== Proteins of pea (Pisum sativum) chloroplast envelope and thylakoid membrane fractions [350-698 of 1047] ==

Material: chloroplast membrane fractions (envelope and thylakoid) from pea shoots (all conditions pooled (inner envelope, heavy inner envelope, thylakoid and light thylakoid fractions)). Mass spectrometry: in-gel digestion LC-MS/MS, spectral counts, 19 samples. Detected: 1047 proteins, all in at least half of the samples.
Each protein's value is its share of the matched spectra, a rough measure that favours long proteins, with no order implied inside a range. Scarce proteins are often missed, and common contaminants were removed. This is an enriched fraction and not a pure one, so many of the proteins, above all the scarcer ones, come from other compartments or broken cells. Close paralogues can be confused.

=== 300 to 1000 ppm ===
- A0A9D5BG19 Chlorophyll a-b binding protein, chloroplastic
- atpE ATP synthase epsilon chain, chloroplastic [P05039]
- atpI ATP synthase subunit a, chloroplastic [P06452]
- ftsZ FtsZ protein [O65875]
- GR Glutathione reductase, chloroplastic/mitochondrial [P27456]
- HEMB Delta-aminolevulinic acid dehydratase, chloroplastic [P30124]
- HEMC Porphobilinogen deaminase, chloroplastic [Q43082]
- KIW84_010008 Uncharacterized protein [A0A9D4YK10]
- KIW84_010045 Protein NEOXANTHIN-DEFICIENT 1 [A0A9D5BB09]
- KIW84_010293 Glyceraldehyde-3-phosphate dehydrogenase [A0A9D5BDK3]
- KIW84_010377 Large ribosomal subunit protein uL18c [A0A9D5BBD9]
- KIW84_010529 adenylate kinase [A0A9D5BE43]
- KIW84_010534 Cytochrome P450 monooxygenase 28 [A0A9D4YPN0]
- KIW84_010589 1-acyl-sn-glycerol-3-phosphate acyltransferase [A0A9D4YMI0]
- KIW84_011032 Fe-S cluster assembly factor HCF101, chloroplastic [A0A9D5BE76]
- KIW84_011434 60S ribosomal protein L12 [A0A9D5BEX2]
- KIW84_011624 Inactive ATP-dependent zinc metalloprotease FTSHI 3 [A0A9D5BFE7]
- KIW84_012097 Major facilitator superfamily (MFS) profile domain-containing protein [A0A9D5BGL9]
- KIW84_012257 Mitochondrial import receptor subunit tom20 [A0A9D5GWG0]
- KIW84_012363 DUF6821 domain-containing protein [A0A9D5BHD1]
- KIW84_013052 Uncharacterized protein [A0A9D5GXH4]
- KIW84_013192 Uncharacterized protein [A0A9D5BJP3]
- KIW84_013641 Canalicular multispecific organic anion transporter 1 [A0A9D5GY39]
- KIW84_013924 Phosphoenolpyruvate carboxylase 4 [A0A9D5BLR0]
- KIW84_014193 Protein PLASTID TRANSCRIPTIONALLY ACTIVE 14 [A0A9D5BM73]
- KIW84_014266 Uncharacterized protein [A0A9D5BMI9]
- KIW84_014278 mTERF protein [A0A9D5BMN8]
- KIW84_014653 Sugar phosphate transporter domain-containing protein [A0A9D5BNP4]
- KIW84_014713 Ras- protein RABB1c [A0A9D5GZL6]
- KIW84_014778 NADH-ubiquinone oxidoreductase 21kDa subunit N-terminal domain-containing protein [A0A9D5BNZ0]
- KIW84_015113 Protease Do-like 5 [A0A9D5BPN0]
- KIW84_015143 Protein PLASTID TRANSCRIPTIONALLY ACTIVE 12 [A0A9D5H068]
- KIW84_015369 Uncharacterized protein [A0A9D5BQC6]
- KIW84_015634 inorganic diphosphatase [A0A9D5BRC8]
- KIW84_015708 Phospho-2-dehydro-3-deoxyheptonate aldolase [A0A9D5BRX0]
- KIW84_015818 Uncharacterized protein [A0A9D5H117]
- KIW84_020037 coproporphyrinogen oxidase [A0A9D4Y9E5]
- KIW84_020300 peptide-methionine (S)-S-oxide reductase [A0A9D4Y6R3]
- KIW84_020886 Uncharacterized protein [A0A9D5B382]
- KIW84_021040 Ferritin [A0A9D4YB96]
- KIW84_021136 Zinc metalloprotease egy2 [A0A9D4YCN1]
- KIW84_022209 NAD(P)-binding domain-containing protein [A0A9D4YBX7]
- KIW84_022515 Metallo-beta-lactamase domain-containing protein [A0A9D4YF41]
- KIW84_022900 non-specific serine/threonine protein kinase [A0A9D5B780]
- KIW84_022918 Protein chup1 [A0A9D4YBM3]
- KIW84_022986 Mechanosensitive ion channel protein 2, chloroplastic-like [A0A9D4YHN9]
- KIW84_023003 Cyanobacterial aminoacyl-tRNA synthetase CAAD domain-containing protein [A0A9D4YDW2]
- KIW84_023603 YdbS-like PH domain-containing protein [A0A9D4YDE2]
- KIW84_023729 Plastid division regulator MinE [A0A9D5BC48]
- KIW84_023860 Fructokinase-like 2 [A0A9D4YIK8]
- KIW84_023946 Mitochondrial carnitine/acylcarnitine carrier-like protein [A0A9D5B751]
- KIW84_024032 NAD(P)-binding domain-containing protein [A0A9D4YFR8]
- KIW84_024125 ATP-dependent Clp protease proteolytic subunit [A0A9D4YKP0]
- KIW84_024254 Protein root UVB sensitive 1 [A0A9D5B7H6]
- KIW84_024598 glucose-6-phosphate 1-epimerase [A0A9D4YKK9]
- KIW84_024807 Synechocystis YCF37 [A0A9D5BD31]
- KIW84_025012 Voltage-dependent anion-selective channel protein 2 [A0A9D4YH14]
- KIW84_025146 Uncharacterized protein [A0A9D4YID1]
- KIW84_025271 Clp R domain-containing protein [A0A9D4YIS2]
- KIW84_025290 PGR5-like protein 1A [A0A9D4YIU0]
- KIW84_030628 Protein SUPPRESSOR OF QUENCHING 1 [A0A9D4XT53]
- KIW84_030999 Protein LOW PSII ACCUMULATION 1 [A0A9D5B016]
- KIW84_031067 indole-3-pyruvate monooxygenase [A0A9D5AZU3]
- KIW84_031438 Glutaredoxin-dependent peroxiredoxin [A0A9D5AXF8]
- KIW84_031555 Triosephosphate isomerase, chloroplastic [A0A9D5B0R7]
- KIW84_031567 Uncharacterized protein [A0A9D5AVE4]
- KIW84_032055 Protein root UVB sensitive 2 [A0A9D5B1Q2]
- KIW84_032227 Preprotein translocase subunit scy2 [A0A9D5AWC1]
- KIW84_032241 Glutathione peroxidase [A0A9D4XV84]
- KIW84_032379 Rhodanese-like domain-containing protein 9 [A0A9D5AYL7]
- KIW84_032669 DNA gyrase subunit B [A0A9D4XYK5]
- KIW84_032845 GrpE protein homolog [A0A9D4XVC0]
- KIW84_032860 Cysteine synthase [A0A9D5B2F3]
- KIW84_032865 cytochrome-b5 reductase [A0A9D4XYP2]
- KIW84_032907 polyribonucleotide nucleotidyltransferase [A0A9D5B2D4]
- KIW84_032921 Zinc metalloprotease egy1 [A0A9D5B2Z6]
- KIW84_033119 Protein COFACTOR ASSEMBLY OF COMPLEX C SUBUNIT B ccb1 [A0A9D4Y0G2]
- KIW84_033205 ATP-dependent Clp protease proteolytic subunit [A0A9D5AZM9]
- KIW84_033341 Rhodanese-like domain-containing protein 4A, chloroplastic [A0A9D4Y122]
- KIW84_033377 Phosphoglycolate phosphatase 1A [A0A9D5AZV8]
- KIW84_033405 Protein TIC 20 [A0A9D5B326]
- KIW84_033407 Biotin carboxyl carrier protein of acetyl-CoA carboxylase [A0A9D5AZX0]
- KIW84_033443 Protein TRIGALACTOSYLDIACYLGLYCEROL 3 [A0A9D4XVZ3]
- KIW84_033599 Ascorbate transporter [A0A9D4XX09]
- KIW84_033927 Translation elongation factor P/YeiP central domain-containing protein [A0A9D4Y1D4]
- KIW84_034137 Chlorophyll synthase, chloroplastic [A0A9D5B443]
- KIW84_034580 Transmembrane protein [A0A9D5B4J9]
- KIW84_034697 mitochondrial processing peptidase [A0A9D4Y4M4]
- KIW84_034698 Enoyl-[acyl-carrier-protein] reductase [A0A9D4Y040]
- KIW84_034906 Plastid-lipid-associated protein 11 [A0A9D4Y424]
- KIW84_035069 monodehydroascorbate reductase (NADH) [A0A9D4Y0D9]
- KIW84_035357 Uncharacterized protein [A0A9D5B5W8]
- KIW84_035581 Heat shock cognate 70 kDa protein 2 [A0A9D4Y1I9]
- KIW84_036278 peptidylprolyl isomerase [A0A9D4Y465]
- KIW84_040119 Uncharacterized protein [A0A9D4X670]
- KIW84_040216 Glucose-1-phosphate adenylyltransferase [A0A9D5AJT3]
- KIW84_040232 Lipocalin/cytosolic fatty-acid binding domain-containing protein [A0A9D4X6Z1]
- KIW84_040272 Nucleoid-associated protein [A0A9D4X9R7]
- KIW84_040294 Translation initiation factor IF-3 [A0A9D5APJ7]
- KIW84_040333 ATP synthase subunit gamma, mitochondrial [A0A9D4X9X4]
- KIW84_040727 Protein FATTY ACID EXPORT 2, chloroplastic [A0A9D5AQ56]
- KIW84_041343 DUF3119 family protein [A0A9D4X9G4]
- KIW84_041640 ribulose-phosphate 3-epimerase [A0A9D4XAT0]
- KIW84_041668 AB hydrolase-1 domain-containing protein [A0A9D4X8V8]
- KIW84_041768 Pentatricopeptide repeat-containing protein [A0A9D5APR3]
- KIW84_041825 Phosphoglycerate mutase family protein [A0A9D4X9C5]
- KIW84_042149 Elongation factor G, chloroplastic [A0A9D4XAI7]
- KIW84_042571 Cadmium/zinc-transporting ATPase hma1 [A0A9D4XBI5]
- KIW84_042651 Zeaxanthin epoxidase, chloroplastic [A0A9D4XFT2]
- KIW84_042865 AB hydrolase-1 domain-containing protein [A0A9D5AN98]
- KIW84_042992 Transmembrane protein [A0A9D4XG29]
- KIW84_043319 non-specific serine/threonine protein kinase [A0A9D4XEW3]
- KIW84_043333 Ycf3-interacting protein 1 [A0A9D4XDN6]
- KIW84_043896 Uncharacterized protein [A0A9D4XIS5]
- KIW84_044067 Obg-like ATPase 1 [A0A9D5ASJ5]
- KIW84_044098 Large ribosomal subunit protein uL13c [A0A9D4XGX6]
- KIW84_044232 Small ribosomal subunit protein bS20c [A0A9D5AVR1]
- KIW84_044580 Protein-S-isoprenylcysteine O-methyltransferase [A0A9D4XKX7]
- KIW84_044928 ADP/ATP translocase [A0A9D5ATK2]
- KIW84_045153 SRP54-type proteins GTP-binding domain-containing protein [A0A9D5ARC7]
- KIW84_045320 Mechanosensitive ion channel MscS domain-containing protein [A0A9D4XK46]
- KIW84_045578 Pyruvate dehydrogenase E1 component subunit alpha [A0A9D4XLG9]
- KIW84_046107 1-deoxy-D-xylulose-5-phosphate reductoisomerase [A0A9D4XM75]
- KIW84_046221 EF-hand domain-containing protein [A0A9D4XQE1]
- KIW84_050019 GPI inositol-deacylase [A0A9D4WHG6]
- KIW84_050072 AIG1-type G domain-containing protein [A0A9D4WIU8]
- KIW84_050274 Sister chromatid cohesion protein 1 [A0A9D4WI47]
- KIW84_050279 peptidylprolyl isomerase [A0A9D4WL78]
- KIW84_050541 Uncharacterized protein [A0A9D4WK44]
- KIW84_050929 acetylglutamate kinase [A0A9D5AD54]
- KIW84_051024 Adenine nucleotide transporter bt1 [A0A9D4WKY1]
- KIW84_051357 Rubredoxin-like domain-containing protein [A0A9D5ADT6]
- KIW84_051389 Protein TRIGALACTOSYLDIACYLGLYCEROL 5, chloroplastic [A0A9D4WJW9]
- KIW84_051413 WPP domain-containing protein [A0A9D4WM09]
- KIW84_051596 argininosuccinate lyase [A0A9D5AG87]
- KIW84_051717 Thylakoid lumenal 17.9 kDa protein, chloroplastic [A0A9D5AB14]
- KIW84_051811 Rubredoxin-like domain-containing protein [A0A9D4WN23]
- KIW84_051812 Chromophore lyase CRL, chloroplastic [A0A9D4WL17]
- KIW84_051818 Calnexin homolog [A0A9D4WNC7]
- KIW84_051923 PsbP domain-containing protein 2 [A0A9D5ABA6]
- KIW84_052005 ABC transporter I member 10 [A0A9D4WQY7]
- KIW84_052083 Chloroplast lumen common family protein [A0A9D4WP59]
- KIW84_052098 Transmembrane protein [A0A9D4WQU3]
- KIW84_052299 Pyridoxine 4-dehydrogenase [A0A9D4WPL1]
- KIW84_052493 PsbP domain-containing protein 4 [A0A9D4WMT5]
- KIW84_052564 NAD(P)H-quinone oxidoreductase subunit M, chloroplastic [A0A9D5AC36]
- KIW84_052575 Plastid transcriptionally active 6 [A0A9D5AFF5]
- KIW84_052612 Protein disulfide-isomerase [A0A9D4WP68]
- KIW84_052652 Ketoreductase domain-containing protein [A0A9D5AHQ7]
- KIW84_052854 3-oxoacyl-[acyl-carrier-protein] reductase [A0A9D5AFE4]
- KIW84_052904 Uncharacterized protein [A0A9D4WRB0]
- KIW84_052914 S1 motif domain-containing protein [A0A9D4WRB1]
- KIW84_052949 Acyl-activating enzyme 16 [A0A9D5AI35]
- KIW84_053025 NAD(P)H-quinone oxidoreductase subunit U, chloroplastic [A0A9D4WP75]
- KIW84_053106 Glucose-1-phosphate adenylyltransferase [A0A9D5AFT4]
- KIW84_053164 Beta-carotene isomerase D27-like C-terminal domain-containing protein [A0A9D4WPP9]
- KIW84_053379 Chloroplast phosphoenolpyruvate/phosphate translocator [A4UTS3]
- KIW84_053394 Embryo defective 2759 [A0A9D5AIR1]
- KIW84_053472 Rhodanese-like domain-containing protein 11 [A0A9D4WSS5]
- KIW84_053562 Glutathione S-transferase dhar3 [A0A9D4WTA4]
- KIW84_053784 Uncharacterized protein [A0A9D5AH90]
- KIW84_053832 Lipoyl-binding domain-containing protein [A0A9D5ADS7]
- KIW84_053920 Ribosomal 40S subunit protein S13 [A0A9D4WRP5]
- KIW84_054049 Myb-like domain-containing protein [A0A9D5AGZ2]
- KIW84_054175 Large ribosomal subunit protein bL17c [A0A9D5AH55]
- KIW84_054628 Uncharacterized protein [A0A9D4WTL2]
- KIW84_054756 Ribosomal 40S subunit protein S10A [A0A9D4WV44]
- KIW84_054941 ATP synthase gamma chain, chloroplastic [A0A9D5AJ54]
- KIW84_055748 PsbP C-terminal domain-containing protein [A0A9D5AK63]
- KIW84_055865 Structural constituent of ribosome [A0A9D4WYY3]
- KIW84_056036 Large ribosomal subunit protein bL27c [A0A9D5AM20]
- KIW84_056158 Thioredoxin domain-containing protein [A0A9D4WYK3]
- KIW84_056192 Uncharacterized protein [A0A9D4WYN2]
- KIW84_056404 3-deoxy-manno-octulosonate cytidylyltransferase [A0A9D5AMJ8]
- KIW84_056413 Prohibitin [A0A9D4X0K8]
- KIW84_056748 Transmembrane protein [A0A9D4WZ66]
- KIW84_057006 Uncharacterized protein [A0A9D5AHJ7]
- KIW84_057013 DUF1995 domain-containing protein [A0A9D4X4Q5]
- KIW84_057145 Retention in endoplasmic reticulum protein 1 [A0A9D5ANF8]
- KIW84_058014 threonine synthase [A0A9D4X2Q2]
- KIW84_058391 ACT domain-containing protein ACR [A0A9D5APB7]
- KIW84_060030 Thioredoxin-like protein cdsp32 [A0A9D5A4L7]
- KIW84_060072 Endoplasmin homolog [A0A9D4VYL1]
- KIW84_060142 ARC6 IMS domain-containing protein [A0A9D4W021]
- KIW84_060175 50S ribosomal protein L31 [A0A9D4W1K7]
- KIW84_060255 Small ribosomal subunit protein uS9c [A0A9D4W0X8]
- KIW84_060302 Inactive heme oxygenase 2 [A0A9D4W1Y8]
- KIW84_060497 Transmembrane protein [A0A9D4W0B2]
- KIW84_060512 Embryo defective 1273 [A0A9D5A5A8]
- KIW84_060874 Plastid-lipid-associated protein 8 [A0A9D4W436]
- KIW84_061056 Photosystem I reaction center subunit psaK, chloroplastic [A0A9D5A3M0]
- KIW84_061244 NAD(P)H dehydrogenase subunit CRR3, chloroplastic [A0A9D4W570]
- KIW84_061298 GDT1 family protein [A0A9D4W3E5]
- KIW84_061360 superoxide dismutase [A0A9D5A6Q2]
- KIW84_061605 Uncharacterized protein [A0A9D4W4R7]
- KIW84_061693 Mitochondrial Rho GTPase [A0A9D4W4X0]
- KIW84_061748 GST C-terminal domain-containing protein [A0A9D4W6N9]
- KIW84_061754 Photosystem II reaction center Psb28 protein [A0A9D5A4L6]
- KIW84_061779 Protein LOW PSII ACCUMULATION 1, chloroplastic [A0A9D4W6R8]
- KIW84_061989 Uncharacterized protein [A0A9D5A582]
- KIW84_061990 TPM domain-containing protein [A0A9D5A330]
- KIW84_062084 Carotene epsilon-monooxygenase, chloroplastic [A0A9D5A5C6]
- KIW84_062223 GST N-terminal domain-containing protein [A0A9D4W6H8]
- KIW84_062457 Homogentisate phytyltransferase 2 [A0A9D4W552]
- KIW84_062793 Plastid-lipid-associated protein 13 [A0A9D4W5Y0]
- KIW84_062817 magnesium chelatase [A0A9D4W9D3]
- KIW84_062968 Uncharacterized protein [A0A9D4W8E9]
- KIW84_063292 Large ribosomal subunit protein bL28c [A0A9D4W7A5]
- KIW84_063495 7-hydroxymethyl chlorophyll a reductase, chloroplastic [A0A9D4W7U2]
- KIW84_063753 Uncharacterized protein [A0A9D4WAC1]
- KIW84_063777 C-terminal processing peptidase [A0A9D4WAS5]
- KIW84_063795 Peptidoglycan binding-like domain-containing protein [A0A9D4WB05]
- KIW84_063833 LOW protein: ammonium transporter 1-like protein [A0A9D4WAW3]
- KIW84_063855 Uncharacterized protein [A0A9D4WAY4]
- KIW84_064259 DEAD-box ATP-dependent RNA helicase 3 [A0A9D4WDV2]
- KIW84_064279 Peptidyl-prolyl cis-trans isomerase [A0A9D4WB51]
- KIW84_064327 Protein translocase subunit SecA [A0A9D4WC80]
- KIW84_064444 protein disulfide-isomerase [A0A9D4WBQ9]
- KIW84_064933 ArsA/GET3 Anion-transporting ATPase-like domain-containing protein [A0A9D4WDL9]
- KIW84_065065 50S ribosomal protein L21, chloroplastic [A0A9D4WEE1]
- KIW84_065106 Protein COFACTOR ASSEMBLY OF COMPLEX C SUBUNIT B ccb3 [A0A9D4WDD6]
- KIW84_065278 Uncharacterized protein [A0A9D5A9F7]
- KIW84_065364 Tripeptidyl-peptidase 2 [A0A9D5A9N1]
- KIW84_065891 D-3-phosphoglycerate dehydrogenase [A0A9D4WGM7]
- KIW84_065957 FAD-binding FR-type domain-containing protein [A0A9D5AAH0]
- KIW84_065960 ATP synthase subunit beta [A0A9D4WEE2]
- KIW84_066388 CobW C-terminal domain-containing protein [A0A9D5A8J3]
- KIW84_066423 Uncharacterized protein [A0A9D5AB61]
- KIW84_066526 Uncharacterized protein [A0A9D5ABA5]
- KIW84_070030 Uncharacterized protein [A0A9D4ZRL5]
- KIW84_070154 aspartate-semialdehyde dehydrogenase [A0A9D4VFF3]
- KIW84_070475 Phosphotransferase [A0A9D4VGX1]
- KIW84_070535 Complex III subunit II [A0A9D4VI25]
- KIW84_070671 Luminal-binding protein 4 [A0A9D4ZUR5]
- KIW84_070875 UDP-N-acetylmuramoyl-L-alanyl-D-glutamate--2,6-diaminopimelate ligase MurE homolog, chloroplastic [A0A9D4ZSV2]
- KIW84_071082 Ferrochelatase [A0A9D4VIH0]
- KIW84_071369 ATP synthase 24 kDa subunit, mitochondrial [A0A9D4VI41]
- KIW84_071393 Uncharacterized protein [A0A9D4VKF0]
- KIW84_071420 peptidylprolyl isomerase [A0A9D4ZT47]
- KIW84_071680 ribose-5-phosphate isomerase [A0A9D4VLC4]
- KIW84_071701 C-terminal processing peptidase [A0A9D4VIZ7]
- KIW84_071920 Bifunctional aspartokinase/homoserine dehydrogenase 1 [A0A9D4ZWH6]
- KIW84_072048 pyruvate dehydrogenase (acetyl-transferring) [A0A9D4VME0]
- KIW84_072198 Protein SLOW GREEN 1, chloroplastic [A0A9D4ZX40]
- KIW84_072307 3-oxoacyl-[acyl-carrier-protein] synthase I, chloroplastic [A0A9D4VL38]
- KIW84_072486 3-hydroxyacyl-[acyl-carrier-protein] dehydratase [A0A9D4VLV9]
- KIW84_072687 K(+) efflux antiporter 3 [A0A9D4VLY1]
- KIW84_072703 Aminotransferase class I/classII large domain-containing protein [A0A9D4ZXV3]
- KIW84_072900 Uncharacterized protein [A0A9D4ZXX7]
- KIW84_073092 Uncharacterized protein [A0A9D4ZWU9]
- KIW84_073667 CGL160/ATPI domain-containing protein [A0A9D4ZZC8]
- KIW84_073807 Prohibitin [A0A9D4VPM9]
- KIW84_073813 Uncharacterized protein [A0A9D4ZW25]
- KIW84_073920 L-ascorbate peroxidase [A0A9D4ZZP7]
- KIW84_074170 Epimerase protein SDR39U1 chloroplastic [A0A9D4ZWI0]
- KIW84_074202 Protein DETOXIFICATION [A0A9D4ZY97]
- KIW84_074315 ATP-dependent Clp protease proteolytic subunit [A0A9D4VTQ9]
- KIW84_074367 DUF1279 domain-containing protein [A0A9D4VSM0]
- KIW84_074385 CGL160/ATPI domain-containing protein [A0A9D4VS79]
- KIW84_074573 Rieske domain-containing protein [A0A9D4VT61]
- KIW84_074711 Uncharacterized protein [A0A9D4VRY9]
- KIW84_075194 Protein THYLAKOID FORMATION1 [A0A9D5A1L5]
- KIW84_075504 Cohesin loading factor Ssl3 [A0A9D4VWW2]
- KIW84_075564 Plastid division protein PDV2 [A0A9D4VVP6]
- KIW84_075611 Thionin-like protein [A0A9D4VUF7]
- KIW84_075719 Dityrosine synthesis enzyme [A0A9D4VUE5]
- KIW84_076379 Cytochrome P450 [A0A9D4VZ97]
- KIW84_076473 DUF1499 domain-containing protein [A0A9D4VWN0]
- KIW84_076637 Fructokinase-like 1 [A0A9D5A3R4]
- KIW84_076701 Uncharacterized protein [A0A9D4W0K0]
- KIW84_076704 Rhodanese-like domain-containing protein 10 [A0A9D4VZX6]
- KIW84_076713 Omega-3 fatty acid desaturase [A0A9D4VX86]
- KIW84_076746 Transmembrane protein [A0A9D4VZ21]
- KIW84_076762 Ubiquitin thioesterase OTU [A0A9D5A1K7]
- KIW84_076883 Uncharacterized protein [A0A9D4VZG8]
- KIW84_076939 Protein LOW PSII ACCUMULATION 3 [A0A9D4W0I5]
- KIW84_077015 AB hydrolase-1 domain-containing protein [A0A9D4VZR7]
- KIW84_077053 Peptide deformylase [A0A9D4VZQ5]
- MDH Malate dehydrogenase [Q5JC56]
- ndhH NAD(P)H-quinone oxidoreductase subunit H, chloroplastic [A0A0F6NFX6]
- ndpk Nucleoside diphosphate kinase [Q9SP13]
- NDPK2 Nucleoside diphosphate kinase 2, chloroplastic [P47923]
- O24296 Phospholipid hydroperoxide glutathione peroxidase, chloroplastic
- P21528 Malate dehydrogenase [NADP], chloroplastic
- P48384 Thioredoxin M-type, chloroplastic
- petB Cytochrome b6 [Q9XQR2]
- petD Cytochrome b6-f complex subunit 4 [P06527]
- PG1 Plastoglobulin-1, chloroplastic [Q9ZP40]
- PGMP Phosphoglucomutase, chloroplastic [Q9SM59]
- Q01516 Fructose-bisphosphate aldolase 1, chloroplastic
- Q41000 ATP synthase subunit delta', mitochondrial
- Q7M258 Ferredoxin-2
- rpl16 Large ribosomal subunit protein uL16c [A0A0F6NG84]
- rpl2 Large ribosomal subunit protein uL2c [P31163]
- rpl22 Large ribosomal subunit protein uL22c [P23408]
- RPL24 Large ribosomal subunit protein uL24c [P11893]
- rpoA DNA-directed RNA polymerase subunit alpha [P13911]
- rpoB DNA-directed RNA polymerase subunit beta [D5MAK7]
- rpoC2 DNA-directed RNA polymerase subunit beta'' [P12227]
- rps2 Small ribosomal subunit protein uS2c [P08241]
- rps3 Small ribosomal subunit protein uS3c [D5MAM8]
- rps7 Small ribosomal subunit protein uS7c [Q6KGX3]
- SODCP Superoxide dismutase [Cu-Zn], chloroplastic [P11964]
- TATB Sec-independent protein translocase protein TATB, chloroplastic [Q94G16]

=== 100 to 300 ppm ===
- KIW84_011480 Proteasome subunit alpha type-3 [A0A9D5BF16]
- KIW84_011940 Mitochondrial porin [A0A9D5BGC6]
- KIW84_012798 Uncharacterized protein [A0A9D5BIE5]
- KIW84_013139 Iron-binding zinc finger CDGSH type domain-containing protein [A0A9D5BJR6]
- KIW84_013739 Chlorophyll a-b binding protein, chloroplastic [A0A9D5BL80]
- KIW84_015813 Plastid-lipid-associated protein 4 [A0A9D5BRU3]
- KIW84_020029 Protein DETOXIFICATION [A0A9D4Y4A3]
- KIW84_022221 Cytochrome c oxidase subunit 6b-1 [A0A9D4YBY6]
- KIW84_023260 N-acetyltransferase domain-containing protein [A0A9D4YGZ8]
- KIW84_024407 Rhodanese domain-containing protein [A0A9D4YGF7]
- KIW84_025105 Allyl alcohol dehydrogenase-like protein [A0A9D4YIK9]
- KIW84_030328 Sec-independent protein translocase protein TATA, chloroplastic [A0A9D5AZ57]
- KIW84_033593 Uncharacterized protein [A0A9D4XYY3]
- KIW84_040646 DUF7781 domain-containing protein [A0A9D5AQ22]
- KIW84_041391 Uncharacterized protein [A0A9D5AL90]
- KIW84_042018 adenylate kinase [A0A9D5AS10]
- KIW84_043125 DUF1990 domain-containing protein [A0A9D5AU14]
- KIW84_043524 Mitochondrial carnitine/acylcarnitine carrier-like protein [A0A9D4XIK2]
- KIW84_044824 NADH dehydrogenase [ubiquinone] 1 alpha subcomplex subunit 6 [A0A9D4XIP4]
- KIW84_046508 Peptidase M16C associated domain-containing protein [A0A9D4XR61]
- KIW84_051475 Chlorophyll a-b binding protein, chloroplastic [A0A9D5AG01]
- KIW84_052356 Protein PLASTID TRANSCRIPTIONALLY ACTIVE 7 [A0A9D5AF15]
- KIW84_053218 Chlororespiratory reduction 42 [A0A9D5AIH4]
- KIW84_053944 GrpE protein homolog [A0A9D4WU13]
- KIW84_056252 Gag-Pol polyprotein/retrotransposon [A0A9D4X0Q8]
- KIW84_058247 D-glycerate 3-kinase, chloroplastic [A0A9D4X5U6]
- KIW84_061359 4a-hydroxytetrahydrobiopterin dehydratase [A0A9D4W4U8]
- KIW84_063014 Probable N-acetyl-gamma-glutamyl-phosphate reductase, chloroplastic [A0A9D5A921]
- KIW84_063352 NADP-dependent oxidoreductase domain-containing protein [A0A9D4W998]
- KIW84_063419 Protein PROTON GRADIENT REGULATION 5 [A0A9D5A785]
- KIW84_064069 PsbP domain-containing protein 7 [A0A9D4WB77]
- KIW84_064128 Calreticulin [A0A9D4WAS3]
- KIW84_064325 (S)-ureidoglycine aminohydrolase cupin domain-containing protein [A0A9D4W9W9]
- KIW84_065019 ATP synthase subunit d, mitochondrial [A0A9D4WBT4]
- KIW84_065969 Sec-independent protein translocase protein TATC, chloroplastic [A0A9D5AB13]
- KIW84_066255 Vacuolar proton pump subunit B [A0A9D4WFA1]
- KIW84_066511 2-isopropylmalate synthase [A0A9D5ABN5]
- KIW84_070013 Uncharacterized protein [A0A9D4VEK6]
- KIW84_071645 ACT domain-containing protein [A0A9D4ZTD7]
- KIW84_074132 Urease accessory protein UreH-like transmembrane domain-containing protein [A0A9D5A014]
- KIW84_075012 Embryogenesis-associated protein emb8 [A0A9D4VTU9]
- KIW84_076719 30S ribosomal protein S31, chloroplastic [A0A9D4VYL0]
- P29450 Thioredoxin F-type, chloroplastic
- PURA Adenylosuccinate synthetase, chloroplastic [A0A9D5AYP6]
- RPL9 Large ribosomal subunit protein bL9c [P11894]